# GIP1L – GBF-interacting protein 1-like, Arabidopsis thaliana [A4FVR1]

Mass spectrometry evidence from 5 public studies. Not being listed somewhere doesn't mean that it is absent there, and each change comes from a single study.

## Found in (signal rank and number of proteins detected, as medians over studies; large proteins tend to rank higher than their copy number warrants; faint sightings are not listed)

* mature pollen; no. 880 of 3700 (1 study)
* whole plant; no. 4000 of 10000 (1 study)
* seedling; no. 3400 of 5800 (3 studies, 3200 to 3900)

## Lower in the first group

* 24 h white light vs 0 h (etiolated) [whole seedlings of Arabidopsis thaliana Col-0 grown 3 days in the dark]: 2.3-fold (n=3)
* 48 h white light vs 0 h (etiolated) [whole seedlings of Arabidopsis thaliana Col-0 grown 3 days in the dark]: 3.6-fold (n=3)
* 72 h white light vs 0 h (etiolated) [whole seedlings of Arabidopsis thaliana Col-0 grown 3 days in the dark]: 2.5-fold (n=3)
* 96 h white light vs 0 h (etiolated) [whole seedlings of Arabidopsis thaliana Col-0 grown 3 days in the dark]: 3.3-fold (n=3)